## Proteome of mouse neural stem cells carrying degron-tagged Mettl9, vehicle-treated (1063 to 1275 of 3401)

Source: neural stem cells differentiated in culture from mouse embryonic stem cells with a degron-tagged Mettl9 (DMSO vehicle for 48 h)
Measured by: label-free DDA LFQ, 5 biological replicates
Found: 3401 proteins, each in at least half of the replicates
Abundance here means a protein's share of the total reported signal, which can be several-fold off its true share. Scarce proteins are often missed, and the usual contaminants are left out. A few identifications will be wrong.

gene	protein	amount (ppm)	detected in
Pfdn2	Prefoldin subunit 2	130	5/5
Enah	Protein enabled homolog	130	5/5
Usp39	Ubiquitin carboxyl-terminal hydrolase 39	130	5/5
Paat	ATPase PAAT	130	4/5
Adsl	Adenylosuccinate lyase	130	5/5
Rpa2	Replication protein A 32 kDa subunit	130	5/5
Rrbp1	Ribosome-binding protein 1	130	5/5
Dapk1	Death-associated protein kinase 1	130	5/5
Arpc4	Actin-related protein 2/3 complex subunit 4	130	5/5
Glg1	Golgi apparatus protein 1	130	5/5
Ppp2r1b	Serine/threonine-protein phosphatase 2A 65 kDa regulatory subunit A beta isoform	130	5/5
Nup107	Nuclear pore complex protein Nup107	130	5/5
Bsg	Basigin	130	5/5
Tfrc	Transferrin receptor protein 1	130	5/5
Erp29	Endoplasmic reticulum resident protein 29	130	5/5
Clint1	Clathrin interactor 1	130	5/5
Nup62	Nuclear pore glycoprotein p62	130	5/5
Actn1	Alpha-actinin-1	130	5/5
Drg1	Developmentally-regulated GTP-binding protein 1	130	5/5
Pdhb	Pyruvate dehydrogenase E1 component subunit beta, mitochondrial	130	5/5
Iars1	Isoleucine--tRNA ligase, cytoplasmic	130	5/5
Hsd17b10	3-hydroxyacyl-CoA dehydrogenase type-2	130	5/5
Ndufs1	NADH-ubiquinone oxidoreductase 75 kDa subunit, mitochondrial	130	5/5
Ncam1	Neural cell adhesion molecule 1	130	5/5
Bri3bp	BRI3-binding protein	120	5/5
Ppat	Amidophosphoribosyltransferase	120	5/5
Spag7	Sperm-associated antigen 7	120	5/5
Lsm4	U6 snRNA-associated Sm-like protein LSm4	120	5/5
Dazap1	DAZ-associated protein 1	120	5/5
Ppp1r7	Protein phosphatase 1 regulatory subunit 7	120	5/5
Vps29	Vacuolar protein sorting-associated protein 29	120	5/5
Vps25	Vacuolar protein-sorting-associated protein 25	120	5/5
Acad9	Complex I assembly factor ACAD9, mitochondrial	120	5/5
Ctsd	Cathepsin D	120	5/5
Dhcr7	7-dehydrocholesterol reductase	120	5/5
Nt5dc2	5'-nucleotidase domain containing 2	120	5/5
Gstp1/Gstp2	Glutathione S-transferase P 1	120	5/5
Pfdn6	Prefoldin subunit 6	120	5/5
Impa1	Inositol monophosphatase 1	120	5/5
Ftsj3	pre-rRNA 2'-O-ribose RNA methyltransferase FTSJ3	120	5/5
Vrk1	Serine/threonine-protein kinase VRK1	120	5/5
Etfb	Electron transfer flavoprotein subunit beta	120	5/5
Msmo1	Methylsterol monooxygenase 1	120	5/5
Akap9	A-kinase anchor protein 9	120	5/5
Dync1li1	Cytoplasmic dynein 1 light intermediate chain 1	120	5/5
Esd	S-formylglutathione hydrolase	120	5/5
Tiprl	TIP41-like protein	120	5/5
Maoa	Amine oxidase [flavin-containing] A	120	5/5
Nedd4l	E3 ubiquitin-protein ligase NEDD4-like	120	5/5
Cand2	Cullin-associated NEDD8-dissociated protein 2	120	5/5
Hnrnpll	Heterogeneous nuclear ribonucleoprotein L-like	120	5/5
Lman2	Vesicular integral-membrane protein VIP36	120	5/5
Pgls	6-phosphogluconolactonase	120	5/5
Nudcd2	NudC domain-containing protein 2	120	5/5
Srm	Spermidine synthase	120	5/5
Tnpo3	Transportin-3	120	5/5
Wdr12	Ribosome biogenesis protein WDR12	120	5/5
Bop1	Ribosome biogenesis protein BOP1	120	5/5
Hypk	Huntingtin-interacting protein K	120	5/5
Sar1b	Small COPII coat GTPase SAR1B	120	5/5
Carm1	Histone-arginine methyltransferase CARM1	120	5/5
Ppil1	Peptidyl-prolyl cis-trans isomerase-like 1	120	5/5
Aacs	Acetoacetyl-CoA synthetase	120	5/5
Prpf3	U4/U6 small nuclear ribonucleoprotein Prp3	120	5/5
Rpa3	Replication protein A 14 kDa subunit	120	5/5
Bola2	BolA-like protein 2	120	5/5
Lsm2	U6 snRNA-associated Sm-like protein LSm2	120	5/5
Dctn2	Dynactin subunit 2	120	5/5
Polr2e	DNA-directed RNA polymerases I, II, and III subunit RPABC1	120	5/5
Arpc1a	Actin-related protein 2/3 complex subunit 1A	120	5/5
Txndc12	Thioredoxin domain-containing protein 12	120	5/5
Acaca	Acetyl-CoA carboxylase 1	120	5/5
Bag6	Large proline-rich protein BAG6	120	5/5
Prpf40a	Pre-mRNA-processing factor 40 homolog A	120	5/5
Thumpd1	THUMP domain-containing protein 1	120	5/5
Palld	Palladin	120	5/5
Rap2c	Ras-related protein Rap-2c	120	5/5
Snap23	Synaptosomal-associated protein 23	120	5/5
Nhp2	H/ACA ribonucleoprotein complex subunit 2	120	5/5
Cab39	Calcium-binding protein 39	120	5/5
Srpk1	SRSF protein kinase 1	120	5/5
Rae1	mRNA export factor	120	5/5
Ctnnbl1	Beta-catenin-like protein 1	120	5/5
Ubap2	Ubiquitin-associated protein 2	120	5/5
Cttn	Src substrate cortactin	120	5/5
Eif4ebp2	Eukaryotic translation initiation factor 4E-binding protein 2	120	5/5
Dynlt1	Dynein light chain Tctex-type 1	120	5/5
Dnajc2	DnaJ homolog subfamily C member 2	120	5/5
Tmem131l	Transmembrane protein 131-like	120	5/5
Mtdh	Protein LYRIC	120	5/5
Ube2c	Ubiquitin-conjugating enzyme E2 C	120	5/5
Gcn1	Stalled ribosome sensor GCN1	110	5/5
Ythdf3	YTH domain-containing family protein 3	110	5/5
Ppih	Peptidyl-prolyl cis-trans isomerase H	110	5/5
Xpo5	Exportin-5	110	5/5
Fth1	Ferritin heavy chain	110	5/5
Pea15	Astrocytic phosphoprotein PEA-15	110	5/5
Utp18	U3 small nucleolar RNA-associated protein 18 homolog	110	5/5
Crk	Adapter molecule crk	110	5/5
Larp1	La-related protein 1	110	5/5
Vapb	Vesicle-associated membrane protein-associated protein B	110	5/5
Mfap1b/Mfap1a	Microfibrillar-associated protein 1B	110	5/5
Vps26b	Vacuolar protein sorting-associated protein 26B	110	5/5
Farsb	Phenylalanine--tRNA ligase beta subunit	110	5/5
Smndc1	Survival of motor neuron-related-splicing factor 30	110	5/5
Wars1	Tryptophan--tRNA ligase, cytoplasmic	110	5/5
Pepd	Xaa-Pro dipeptidase	110	5/5
Aldh9a1	4-trimethylaminobutyraldehyde dehydrogenase	110	5/5
Srsf9	Serine/arginine-rich splicing factor 9	110	5/5
Arpc5	Actin-related protein 2/3 complex subunit 5	110	5/5
Guk1	Guanylate kinase	110	5/5
Akr1a1	Aldo-keto reductase family 1 member A1	110	5/5
Vcl	Vinculin	110	5/5
Prpf4	U4/U6 small nuclear ribonucleoprotein Prp4	110	5/5
Ftl1	Ferritin light chain 1	110	5/5
Cstf3	Cleavage stimulation factor subunit 3	110	5/5
Smc3	Structural maintenance of chromosomes protein 3	110	5/5
Cyc1	Cytochrome c1, heme protein, mitochondrial	110	5/5
Atp5mf	ATP synthase F(0) complex subunit f, mitochondrial	110	5/5
Zc3h18	Zinc finger CCCH domain-containing protein 18	110	5/5
Pbdc1	Protein PBDC1	110	5/5
Vps28	Vacuolar protein sorting-associated protein 28 homolog	110	5/5
Elp1	Elongator complex protein 1	110	5/5
Nars1	Asparagine--tRNA ligase, cytoplasmic	110	5/5
Ybx3	Y-box-binding protein 3	110	5/5
Acp1	Low molecular weight phosphotyrosine protein phosphatase	110	5/5
Ccdc124	Coiled-coil domain-containing protein 124	110	5/5
Pabpc4	Polyadenylate-binding protein	110	5/5
Lsm14a	Protein LSM14 homolog A	110	5/5
Kdelr1/Kdelr2	ER lumen protein-retaining receptor 1	110	5/5
Dnm1l	Dynamin-1-like protein	110	5/5
Arpc1b	Actin-related protein 2/3 complex subunit 1B	110	5/5
Ddx46	Probable ATP-dependent RNA helicase DDX46	110	5/5
Echs1	Enoyl-CoA hydratase, mitochondrial	110	5/5
Twf2	Twinfilin-2	110	5/5
Usp10	Ubiquitin carboxyl-terminal hydrolase 10	110	5/5
Pcnp	PEST proteolytic signal-containing nuclear protein	110	5/5
Arhgap1	Rho GTPase-activating protein 1	110	5/5
Emd	Emerin	110	5/5
Cox7a2	Cytochrome c oxidase subunit 7A2, mitochondrial	110	5/5
Sox3	Transcription factor SOX-3	110	5/5
Dynll2	Dynein light chain 2, cytoplasmic	110	5/5
Ubap2l	Ubiquitin-associated protein 2-like	110	5/5
Pfn2	Profilin-2	110	5/5
Xrn2	5'-3' exoribonuclease 2	110	5/5
Sec31a	Protein transport protein Sec31A	110	5/5
Hip1	Huntingtin-interacting protein 1	110	5/5
Ankrd17	Ankyrin repeat domain-containing protein 17	100	5/5
Ogdh	2-oxoglutarate dehydrogenase complex component E1	100	5/5
Psme2	Proteasome activator complex subunit 2	100	5/5
Fip1l1	Pre-mRNA 3'-end-processing factor FIP1	100	5/5
U2surp	U2 snRNP-associated SURP motif-containing protein	100	5/5
Gtf2f2	General transcription factor IIF subunit 2	100	5/5
Kif2a	Kinesin-like protein KIF2A	100	5/5
Gmfb	Glia maturation factor beta	100	5/5
Dnpep	Aspartyl aminopeptidase	100	5/5
Myg1	MYG1 exonuclease	100	5/5
Rab1b	Ras-related protein Rab-1B	100	5/5
Carnmt1	Carnosine N-methyltransferase	100	5/5
Arhgap12	Rho GTPase-activating protein 12	100	5/5
Ist1	IST1 homolog	100	5/5
Lta4h	Leukotriene A-4 hydrolase	100	5/5
Cdc34	Ubiquitin-conjugating enzyme E2 R1	100	5/5
Ubfd1	Ubiquitin domain-containing protein UBFD1	100	5/5
Nit2	Omega-amidase NIT2	100	5/5
Eif2b5	Translation initiation factor eIF2B subunit epsilon	100	5/5
Farsa	Phenylalanine--tRNA ligase alpha subunit	100	5/5
Mrpl1	Large ribosomal subunit protein uL1m	100	5/5
Adprh	ADP-ribosylhydrolase ARH1	100	5/5
Hdac2	Histone deacetylase 2	100	5/5
Trap1	Heat shock protein 75 kDa, mitochondrial	100	5/5
Gnl3l	Guanine nucleotide-binding protein-like 3-like protein	100	5/5
Senp3	Sentrin-specific protease 3	100	5/5
Zc3h15	Zinc finger CCCH domain-containing protein 15	100	5/5
Aldh7a1	Alpha-aminoadipic semialdehyde dehydrogenase	100	5/5
Ctbp1	C-terminal-binding protein 1	100	5/5
Atp1b3	Sodium/potassium-transporting ATPase subunit beta-3	100	5/5
Anxa6	Annexin	100	5/5
Ubxn7	UBX domain-containing protein 7	100	5/5
Gsk3b	Glycogen synthase kinase-3 beta	100	5/5
Itpa	Inosine triphosphate pyrophosphatase	100	5/5
Nucb1	Nucleobindin-1	100	5/5
Akap8	A-kinase anchor protein 8	100	5/5
Hadha	Trifunctional enzyme subunit alpha, mitochondrial	100	5/5
Ap1m1	AP-1 complex subunit mu-1	100	5/5
Grb2	Growth factor receptor-bound protein 2	100	5/5
Uck2	Uridine-cytidine kinase 2	100	5/5
Znf638	Zinc finger protein 638	100	5/5
Plxna1	Plexin-A1	100	5/5
Cops6	COP9 signalosome complex subunit 6	100	5/5
Rnh1	Ribonuclease inhibitor	100	5/5
Cdc5l	Cell division cycle 5-like protein	100	5/5
Rad51	DNA repair protein RAD51 homolog 1	100	5/5
Grwd1	Glutamate-rich WD repeat-containing protein 1	100	5/5
Tra2a	Transformer-2 protein homolog alpha	100	5/5
Txlna	Alpha-taxilin	100	5/5
Sod2	Superoxide dismutase [Mn], mitochondrial	100	5/5
Rab35	Ras-related protein Rab-35	100	5/5
Pds5b	Sister chromatid cohesion protein PDS5 homolog B	100	5/5
Tjp1	Tight junction protein 1	100	5/5
Napa	Alpha-soluble NSF attachment protein	100	5/5
Mlec	Malectin	100	5/5
Cpt2	Carnitine O-palmitoyltransferase 2, mitochondrial	100	5/5
Rcn2	Reticulocalbin-2	99	5/5
Uqcrfs1	Cytochrome b-c1 complex subunit Rieske, mitochondrial	99	5/5
Rab2a	Ras-related protein Rab-2A	99	5/5
Rrp9	U3 small nucleolar RNA-interacting protein 2	99	5/5
Grpel1	GrpE protein homolog 1, mitochondrial	99	5/5
Ncapg	Non-SMC condensin I complex, subunit G	99	5/5
Sp3	Transcription factor Sp3	99	5/5
Baz1b	Tyrosine-protein kinase BAZ1B	99	5/5
Xab2	Pre-mRNA-splicing factor SYF1	98	5/5
Hmga2	High mobility group protein HMGI-C	98	5/5